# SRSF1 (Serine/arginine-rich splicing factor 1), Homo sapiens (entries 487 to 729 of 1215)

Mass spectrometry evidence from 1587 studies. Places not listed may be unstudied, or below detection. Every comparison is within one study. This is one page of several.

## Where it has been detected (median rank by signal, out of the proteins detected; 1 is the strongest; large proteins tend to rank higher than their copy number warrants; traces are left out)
  HL-60 cells [#440 of 4600 (6 studies, 230 to 1300)]
  monocytes [#350 of 2900 (4 studies, 160 to 440)]
  CA1 region of hippocampus [#470 of 5300 (1 study)]
  placental villi [#370 of 3200 (1 study)]
  monocyte-derived mature dendritic cells (Homo sapiens with Human alphaherpesvirus 2) [#410 of 3900 (1 study)]
  A549-ACE2 cells [#500 of 5700 (3 studies, 290 to 760)]
  glioblastoma [#390 of 3400 (8 studies, middle half 290 to 650)]
  vertebra [#500 of 5700 (1 study)]
  A549-ACE2 cells (Homo sapiens with Severe acute respiratory syndrome-related coronavirus) [#500 of 5700 (1 study)]
  nasal epithelium ALI culture (Homo sapiens with Severe acute respiratory syndrome coronavirus 2) [#440 of 4300 (1 study)]
  medulla-derived Silk-Ovarioids [#160 of 580 (1 study)]
  786-O cells [#290 of 1900 (2 studies, 220 to 360)]
  NCI-H1650 cells [#390 of 3300 (1 study)]
  SEM cells [#610 of 8100 (1 study)]
  CD8+ T cell clones [#360 of 2800 (1 study)]
  CFPAC-1 cells [#320 of 2200 (2 studies, 260 to 380)]
  KURAMOCHI cells [#480 of 5100 (1 study)]
  OECM-1 cells [#560 of 6700 (1 study)]
  placental villi (Homo sapiens with Zika virus) [#390 of 3200 (1 study)]
  Huh1 cells [#520 of 5900 (2 studies, 200 to 850)]
  SU-DIPGXIII cells [#350 of 2600 (1 study)]
  Ishikawa cells [#500 of 5400 (2 studies, 360 to 640)]
  PC-3 and PC-3M cells [#350 of 2600 (1 study)]
  ovarian tumor [#590 of 7300 (3 studies, 420 to 680)]
  ECRF24 cells [#400 of 3300 (1 study)]
  epithelium overlying fibroblastic foci [#340 of 2500 (1 study)]
  umbilical vein endothelial cells [#440 of 4100 (6 studies, 140 to 1100)]
  1BR3-hTERT cells [#590 of 7400 (1 study)]
  retinal pigment epithelium [#580 of 7100 (1 study)]
  lung alveoli [#280 of 1700 (1 study)]
  WM-266-4 cells [#340 of 2500 (1 study)]
  nasal epithelium ALI culture [#460 of 4300 (1 study)]
  ACH-3P cells [#350 of 2600 (1 study)]
  glomeruli [#430 of 3800 (2 studies, 340 to 520)]
  monocyte-derived mature dendritic cells [#440 of 3900 (1 study)]
  transplanted colon organoids [#480 of 4700 (1 study)]
  coronary artery endothelial cells [#480 of 4700 (3 studies, 150 to 500)]
  KGN cells [#450 of 4100 (3 studies, 390 to 460)]
  SNU-387 cells [#560 of 6300 (2 studies, 180 to 940)]
  activated CD4+ T cells [#410 of 3400 (1 study)]
  monocytes (Homo sapiens with Zika virus) [#380 of 2800 (1 study)]
  SK-BR-3 cells [#530 of 5600 (3 studies, 140 to 760)]
  olfactory mucosa [#410 of 3300 (1 study)]
  RPE1 cells [#390 of 3000 (6 studies, 170 to 700)]
  HK-2 cells (Homo sapiens with Severe acute respiratory syndrome coronavirus 2) [#470 of 4300 (1 study)]
  stem cell-derived cardiomyocyte aggregates [#450 of 4000 (1 study)]
  PeTa cells [#430 of 3700 (1 study)]
  Huh7 cells (Homo sapiens with Severe acute respiratory syndrome coronavirus 2) [#550 of 5900 (2 studies, 540 to 560)]
  epidermal keratinocytes [#420 of 3400 (2 studies, 360 to 480)]
  VM-Cub-1 cells [#350 of 2400 (1 study)]
  ileum [#430 of 3500 (1 study)]
  colorectal tumor [#460 of 4000 (5 studies, 160 to 680)]
  mature monocyte-derived dendritic cells (Homo sapiens with human herpesvirus 1) [#450 of 3800 (1 study)]
  ERα-CALUX cells [#500 of 4700 (1 study)]
  melanoma [#620 of 7300 (3 studies, 160 to 1500)]
  HFFF-TERT fibroblasts (Homo sapiens with Human betaherpesvirus 5) [#610 of 7000 (2 studies)]
  kidney [#400 of 3000 (7 studies, 120 to 780)]
  A549-hACE2 cells (Homo sapiens with Severe acute respiratory syndrome coronavirus 2) [#600 of 6700 (1 study)]
  RT-112 cells [#370 of 2600 (2 studies, 370 to 380)]
  tumor interstitial fluid [#350 of 2200 (1 study)]
  PL45 cells [#370 of 2500 (1 study)]
  NCI-H2030 cells [#550 of 5600 (2 studies, 260 to 850)]
  spinal cord [#210 of 820 (1 study)]
  NCI-H838 cells [#420 of 3100 (1 study)]
  HBEC3-KT cells [#500 of 4600 (1 study)]
  triple-negative breast cancer cells [#350 of 2300 (1 study)]
  cortex-derived Silk-Ovarioids [#180 of 580 (1 study)]
  patient-derived tumoroids [#610 of 6600 (1 study)]
  A-498 cells [#540 of 5300 (2 studies, 460 to 630)]
  N/TERT keratinocytes [#510 of 4700 (1 study)]
  monocyte-derived mature dendritic cells (Homo sapiens with Human alphaherpesvirus 1) [#470 of 3900 (1 study)]
  pancreatic duct-like organoids [#540 of 5200 (2 studies, 200 to 880)]
  pancreatic ductal adenocarcinoma cells [#280 of 1400 (1 study)]
  colon organoids [#430 of 3300 (3 studies, 240 to 1300)]
  A549-hACE2 cells [#620 of 6700 (1 study)]
  microglia [#640 of 7200 (1 study)]
  NCI-H23 cells [#560 of 5400 (2 studies, 460 to 650)]
  lung [#430 of 3200 (10 studies, middle half 270 to 610)]
  low-grade serous ovarian cancer cells [#440 of 3400 (1 study)]
  Panc 10.05 cells [#560 of 5500 (1 study)]
  dermal lymphatic endothelial cells [#520 of 4600 (1 study)]
  A549 cells (Homo sapiens with Severe acute respiratory syndrome coronavirus 2) [#480 of 4100 (4 studies, 260 to 500)]
  adipose-derived stem cells [#420 of 3100 (1 study)]
  kidney tubulointerstitium [#630 of 6800 (1 study)]
  bone marrow mesenchymal stem cells [#480 of 4000 (3 studies, 280 to 660)]
  osteoblasts [#640 of 7100 (1 study)]
  hematopoietic stem cells [#450 of 3500 (1 study)]
  lung tumor [#530 of 4700 (5 studies, 410 to 1100)]
  midbrain organoids [#510 of 4400 (2 studies, 270 to 750)]
  gingival fibroblasts (Homo sapiens with Human alphaherpesvirus 1) [#560 of 5200 (1 study)]
  HFF-1 cells [#530 of 4700 (4 studies, 430 to 580)]
  ACHN cells [#450 of 3400 (1 study)]
  MDA-MB-231-LM2 cells [#580 of 5600 (1 study)]
  synovial fibroblasts [#500 of 4100 (2 studies, 150 to 850)]
  OKF6/TERT1 cells [#500 of 4100 (1 study)]
  VL-17A cells [#610 of 6100 (1 study)]
  ReN-derived astrocytes [#380 of 2300 (1 study)]
  iPSC-derived macrophages [#530 of 4500 (4 studies, 270 to 660)]
  SK-N-SH cells (Homo sapiens with Severe acute respiratory syndrome coronavirus 2) [#540 of 4600 (1 study)]
  HPDE cells [#400 of 2500 (1 study)]
  Caki-1 cells [#370 of 2200 (3 studies, 220 to 590)]
  blood neutrophils [#470 of 3500 (10 studies, middle half 360 to 490)]
  H1944 cells [#410 of 2700 (1 study)]
  NCI-H929 cells [#740 of 8500 (1 study)]
  breast lobules [#240 of 900 (1 study)]
  intestine [#390 of 2400 (2 studies, 330 to 460)]
  fibroblasts (Homo sapiens with human cytomegalovirus) [#660 of 6600 (1 study)]
  prostate [#410 of 2500 (5 studies, 340 to 1600)]
  AC16 cells (Homo sapiens with Severe acute respiratory syndrome coronavirus 2) [#540 of 4400 (1 study)]
  CHME3 cells [#500 of 3800 (1 study)]
  Hs 766T cells [#400 of 2400 (2 studies, 310 to 480)]
  H292 cells [#330 of 1700 (1 study)]
  keratinocytes [#520 of 4100 (6 studies, 390 to 1000)]
  esophagus [#480 of 3400 (5 studies, 440 to 710)]
  dental pulp stem cells [#540 of 4400 (1 study)]
  bone marrow [#510 of 3800 (2 studies, 160 to 860)]
  mature scar [#310 of 1400 (1 study)]
  skin organoid epidermis [#690 of 7100 (1 study)]
  QH cells [#490 of 3500 (1 study)]
  differentiated neural progenitor cells [#640 of 5900 (1 study)]
  K029A cells [#670 of 6600 (1 study)]
  brain [#570 of 4700 (5 studies, 250 to 1700)]
  MKN cells [#400 of 2200 (1 study)]
  testicular peritubular cells [#420 of 2600 (2 studies, 420 to 430)]
  hTERT RPE-1 cells [#710 of 7100 (3 studies, 430 to 1000)]
  HFF-1 cells (Homo sapiens with Human betaherpesvirus 5) [#600 of 5100 (1 study)]
  C3A cells [#500 of 3400 (1 study)]
  RCC4 cells [#680 of 6300 (1 study)]
  HFF-1 cells (Homo sapiens with Monkeypox virus) [#470 of 3000 (1 study)]
  OCI-AML2 cells [#620 of 5200 (2 studies, 280 to 960)]
  mammary epithelial and breast cancer cell lines [#560 of 4300 (1 study)]
  tumor-associated macrophages [#590 of 4700 (2 studies, 190 to 980)]
  HPAC cells [#420 of 2400 (3 studies, 250 to 490)]
  Caki-2 cells [#400 of 2100 (2 studies, 390 to 400)]
  stratum corneum [#510 of 3500 (1 study)]
  articular chondrocytes [#550 of 4000 (2 studies, 420 to 670)]
  air-liquid interface bronchial epithelial cultures (Homo sapiens with Rhinovirus C) [#380 of 1900 (1 study)]
  urinary bladder [#480 of 3100 (2 studies, 420 to 540)]
  imBMEP-A cells [#510 of 3500 (1 study)]
  cytotrophoblast progenitor cells [#470 of 2900 (1 study)]
  tubulointerstitium [#310 of 1300 (1 study)]
  ovarian clear cell carcinoma cells [#690 of 6100 (1 study)]
  epidermis [#420 of 2300 (3 studies, 75 to 430)]
  pelvis [#650 of 5400 (1 study)]
  monocyte-derived macrophages [#550 of 3900 (10 studies, middle half 380 to 750)]
  colon [#460 of 2700 (11 studies, middle half 220 to 800)]
  endometrial organoids [#290 of 1100 (1 study)]
  left ventricle myocardium [#470 of 2800 (1 study)]
  intestinal organoid monolayers (Homo sapiens with microbial community) [#710 of 6300 (1 study)]
  bronchial epithelial cells [#540 of 3700 (3 studies, 390 to 760)]
  lymphoblastoid cells [#540 of 3600 (2 studies, 370 to 710)]
  WM989-A6-G3 cells [#150 of 280 (1 study)]
  coronary artery smooth muscle cells [#540 of 3600 (2 studies, 500 to 580)]
  testis [#560 of 3900 (2 studies, 510 to 620)]
  prefrontal cortex [#850 of 8500 (1 study)]
  maternal-fetal contact region [#320 of 1200 (1 study)]
  neutrophils [#500 of 2900 (5 studies, 390 to 1400)]
  intestinal organoids [#320 of 1200 (2 studies, 290 to 350)]
  bone marrow mesenchymal stromal cells [#650 of 4800 (2 studies, 410 to 890)]
  primary hepatocytes [#660 of 4900 (3 studies, 600 to 1100)]
  endothelial cells [#480 of 2700 (2 studies, 200 to 760)]
  dermal fibroblasts [#690 of 5300 (10 studies, middle half 400 to 870)]
  NUGC cells [#450 of 2200 (1 study)]
  induced hepatocytes [#720 of 5900 (1 study)]
  hepatic stellate cells [#760 of 6400 (1 study)]
  Caco-2 cells [#640 of 4500 (7 studies, 240 to 1500)]
  pericytes [#770 of 6500 (1 study)]
  breast [#460 of 2300 (6 studies, 210 to 1600)]
  C-33 A cells [#360 of 1400 (1 study)]
  LN-229 cells [#430 of 2000 (2 studies, 200 to 660)]
  high-grade glioma [#570 of 3500 (2 studies, 360 to 790)]
  3D bone model [#570 of 3300 (1 study)]
  olfactory neuroepithelial cells [#530 of 2900 (1 study)]
  colon mucosa [#600 of 3700 (4 studies, 390 to 830)]
  granulosa cells [#620 of 4000 (4 studies, 180 to 860)]
  92-1 cells [#540 of 2900 (1 study)]
  HCC1937 cells [#630 of 4100 (1 study)]
  circulating osteoprogenitor cells [#530 of 2900 (1 study)]
  cervical squamous cell carcinoma cells [#800 of 6300 (1 study)]
  bronchial epithelial cells (Homo sapiens with Severe acute respiratory syndrome coronavirus 2) [#730 of 5400 (1 study)]
  iPSC-derived astrocytes (Homo sapiens with JC polyomavirus) [#880 of 7600 (1 study)]
  retina [#650 of 4100 (2 studies, 440 to 860)]
  skin mast cells [#550 of 2900 (1 study)]
  skin [#540 of 2900 (13 studies, middle half 390 to 950)]
  glomerulus [#440 of 1800 (5 studies, 330 to 590)]
  esophageal epithelium [#510 of 2500 (1 study)]
  thyroid gland [#640 of 4000 (3 studies, 410 to 790)]
  pancreatic tumor [#740 of 5100 (4 studies, 500 to 2300)]
  chorionic villi [#350 of 1100 (2 studies, 280 to 420)]
  macrophages [#620 of 3600 (2 studies, 340 to 900)]
  skull [#670 of 4200 (2 studies, 580 to 760)]
  SGBS preadipocytes [#530 of 2600 (1 study)]
  skin fibroblasts [#650 of 3900 (10 studies, middle half 390 to 990)]
  bronchial epithelial cells (Homo sapiens with Severe acute respiratory syndrome-related coronavirus) [#770 of 5400 (1 study)]
  head and neck squamous cell carcinoma tumor [#1000 of 9200 (1 study)]
  H226 cells [#590 of 3100 (1 study)]
  451Lu cells [#660 of 4000 (1 study)]
  MDA-MB-415 cells [#680 of 4000 (1 study)]
  cardiac fibroblasts [#610 of 3200 (2 studies, 480 to 730)]
  placenta barrier model [#900 of 7000 (1 study)]
  SW1710 cells [#540 of 2500 (1 study)]
  internal thoracic artery endothelial cells [#590 of 3000 (1 study)]
  CHP-212 cells [#470 of 1900 (1 study)]
  UPMD2 cells [#610 of 3200 (1 study)]
  H4 neuroglioma cells [#640 of 3500 (1 study)]
  HaCaT cells (Homo sapiens with Human alphaherpesvirus 1) [#830 of 5800 (1 study)]
  ileal surface epithelium [#360 of 1100 (1 study)]
  endometrium [#690 of 4000 (1 study)]
  ovary [#660 of 3600 (2 studies, 330 to 990)]
  colon goblet cells [#910 of 6800 (1 study)]
  HFFF-TERT fibroblasts [#920 of 6900 (2 studies, 890 to 940)]
  Tig120 fibroblasts [#650 of 3500 (1 study)]
  HFFF-TERT fibroblasts (Homo sapiens with Vaccinia virus) [#920 of 6900 (2 studies, 910 to 940)]
  distal colon [#440 of 1600 (1 study)]
  meningioma [#360 of 1100 (3 studies, 190 to 860)]
  bone marrow-derived mesenchymal stromal cells [#280 of 650 (1 study)]
  menstrual blood-derived mesenchymal stem cells [#400 of 1300 (1 study)]
  monocyte-derived dendritic cells [#520 of 2100 (1 study)]
  oral squamous cell carcinoma tissue [#470 of 1700 (1 study)]
  SUIT-2.028 cells [#480 of 1700 (1 study)]
  HFFF2 cells (Homo sapiens with Human betaherpesvirus 5) [#940 of 6800 (1 study)]
  AsPC-1 cells [#720 of 4000 (3 studies, 360 to 740)]
  heart [#680 of 3500 (4 studies, 470 to 1300)]
  trophectoderm stem cells [#630 of 3000 (1 study)]
  anterior lens capsule [#850 of 5500 (1 study)]
  adipose tissue mast cells [#630 of 3000 (1 study)]
  proximal colon [#460 of 1600 (1 study)]
  Huh7 cells (Homo sapiens with Poliovirus) [#490 of 1800 (1 study)]
  BxPC-3 cells [#680 of 3300 (3 studies, 360 to 680)]
  pancreas [#710 of 3600 (6 studies, 200 to 870)]
  HFE cells [#500 of 1700 (1 study)]
  adrenal gland [#970 of 6300 (3 studies, 150 to 1700)]
  intestinal epithelial cell monolayers [#910 of 5500 (1 study)]
  bone marrow mesenchymal progenitor cells [#720 of 3500 (1 study)]
  olfactory bulb [#680 of 3000 (2 studies, 590 to 780)]
  brown adipocytes [#690 of 3100 (1 study)]
  placenta [#500 of 1600 (3 studies, 240 to 640)]
  terminal ileum [#490 of 1500 (1 study)]
  articular cartilage [#790 of 3800 (2 studies, 320 to 1300)]
  valve interstitial cells [#1100 of 7600 (1 study)]
  liver spheroids [#780 of 3700 (2 studies, 780 to 790)]
  MNT-1 cells [#980 of 5800 (2 studies, 350 to 1600)]
  premotor cortex [#780 of 3700 (1 study)]